RNR4 (Ribonucleoside-diphosphate reductase small chain 2) in Saccharomyces cerevisiae

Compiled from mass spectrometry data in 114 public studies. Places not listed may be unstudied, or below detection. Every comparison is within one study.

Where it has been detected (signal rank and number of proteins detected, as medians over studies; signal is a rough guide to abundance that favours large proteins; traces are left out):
• cultured cells [#190 of 2800 (96 studies, middle half 110 to 280)]
• colonies [#230 of 2500 (1 study)]
• meiotic cells [#460 of 2600 (1 study)]

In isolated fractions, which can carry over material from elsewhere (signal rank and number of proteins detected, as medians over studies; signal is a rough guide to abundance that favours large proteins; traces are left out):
• cultured cells, soluble fraction [#200 of 2200 (4 studies, 180 to 240)]
• cultured cells, cytosol [#230 of 2600 (1 study)]
• cultured cells, nucleus [#300 of 3400 (2 studies, 88 to 520)]
• cultured cells, chromatin [#410 of 4300 (2 studies, 370 to 460)]
• cultured cells, insoluble fraction [#430 of 3000 (2 studies, 380 to 480)]
• cultured cells, monosome fraction F1 [#250 of 1000 (1 study)]
• cultured cells, polysome fraction F2 (disomes) [#240 of 920 (1 study)]
• cultured cells, vacuoles [#280 of 1200 (3 studies, 240 to 400)]
• cultured cells, polysome fraction F3 [#240 of 840 (1 study)]
• cultured cells, mitochondria [#570 of 3000 (1 study)]
• cultured cells, 1,000 g pellet [#680 of 3900 (1 study)]
• cultured cells, 24,000 g pellet [#690 of 3400 (1 study)]
• cultured cells, 12,000 g pellet [#710 of 3600 (1 study)]
• cultured cells, 3,000 g pellet [#770 of 3900 (1 study)]
• cultured cells, 6,000 g pellet [#910 of 4000 (1 study)]

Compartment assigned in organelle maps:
• nucleus [yeast cells]

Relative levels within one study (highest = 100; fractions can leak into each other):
• fractions of cultured cells: whole 100, crude membranes 13, carbonate-washed membranes 8, ER membranes, Rtn1 immunoisolation 6
• fractions of cultured cells: 100 kDa filter retentate 100, 50 kDa filter retentate 93, 30 kDa filter retentate 22
• fractions of cultured cells: cytosol 100, 1,000 g pellet 29, 3,000 g pellet 26, 12,000 g pellet 19, down to 78,000 g pellet 5

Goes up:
• Saccharomyces cerevisiae chemostat cultures at dilution rate 0.2 per hour; nitrogen limitation (C/N 30) vs carbon limitation: 2× (n=2)
• Saccharomyces cerevisiae chemostat cultures at dilution rate 0.2 per hour; nitrogen limitation (C/N 50) vs carbon limitation: 2.6× (n=2)
• Saccharomyces cerevisiae chemostat cultures at dilution rate 0.2 per hour; nitrogen limitation (C/N 115) vs carbon limitation: 2.5× (n=2)
• BY4741 yeast cells; NatB catalytic subunit (naa20) knockout vs wild type, both in synthetic complete medium at 30 °C: 2× (n=4)
• BY4741 yeast cells; NatA knockout vs wild type, both grown on glycerol: 1.6× (n=3)
• chromatin fraction of alpha-factor G1-arrested Saccharomyces cerevisiae cells; Zeocin vs untreated, in wild-type cells: 1.6× (n=3)
• whole-cell extract of alpha-factor G1-arrested Saccharomyces cerevisiae cells; Zeocin vs untreated, in wild-type cells: 1.4× (n=3)
• whole-cell extract of alpha-factor G1-arrested Saccharomyces cerevisiae cells; Zeocin vs untreated, in arp8 deletion cells: 1.4× (n=3)
• whole-cell extract of alpha-factor G1-arrested Saccharomyces cerevisiae cells; Zeocin vs untreated, in nhp6a nhp6b double deletion cells: 1.4× (n=3)
• Saccharomyces cerevisiae cells; 42 °C for 60 min vs 25 °C, Hsf1-depleted Msn2/4-deleted cells: 1.9× (n=3)
• Saccharomyces cerevisiae cells grown on synthetic minimal glucose medium for 24 h; PMR1 deletion vs wild type: 1.4× (n=3)
• Saccharomyces cerevisiae cells; ethanol vs glucose as carbon source, wild type: 1.5× (n=4)

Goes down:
• glucose-limited chemostat cultures of Saccharomyces cerevisiae CEN.PK113-7D; two-compartment scale-down system with glucose gradients vs single well-mixed chemostat: 1.7× (n=18)
• Saccharomyces cerevisiae W303-derived yeast cells; pho81 deletion vs wild type, both under phosphate starvation: 1.7× (n=3)
• Saccharomyces cerevisiae W303-derived yeast cells; atg13 pho81 double deletion vs wild type, both under phosphate starvation: 1.5× (n=3)
• haploid Saccharomyces cerevisiae cells grown in SCD medium; prior heat shock vs no heat shock, 1 h glucose starvation: 1.5× (n=4)

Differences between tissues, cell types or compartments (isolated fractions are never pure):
• high-speed sedimentation fractions of cross-linked lysate of Saccharomyces cerevisiae cells expressing Myc-tagged Tpk3; pellet vs supernatant fraction, unstressed: 69× lower (n=3)
• Saccharomyces cerevisiae cells expressing Elo3 bait grown in SCD complete medium; Elo3-isolated ER membranes vs whole cell lysate: 4.1× lower (n=3)
• Saccharomyces cerevisiae cells expressing Rtn1 bait grown in SCD complete medium; Rtn1-isolated ER membranes vs whole cell lysate: 3.7× lower (n=3)

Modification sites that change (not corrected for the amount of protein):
• S330 phosphorylation (P49723): Saccharomyces cerevisiae BY4741 cells; starvation vs exponential growth: 12× higher (n=2)
• S332 phosphorylation (P49723): Saccharomyces cerevisiae wild-type cells grown in synthetic dextrose complete medium; nitrogen starvation vs exponential growth, wild type: 1.9× higher (n=6)
• S332 phosphorylation (P49723): Saccharomyces cerevisiae BY4741 cells; starvation vs exponential growth: 12× higher (n=2)
• T334 phosphorylation (P49723): Saccharomyces cerevisiae cells grown in SD medium; 8 days of starvation vs exponential growth, both untreated: 2.3× higher (n=3)
• T334 phosphorylation (P49723): Saccharomyces cerevisiae BY4741 cells; starvation vs exponential growth: 2.6× higher (n=2)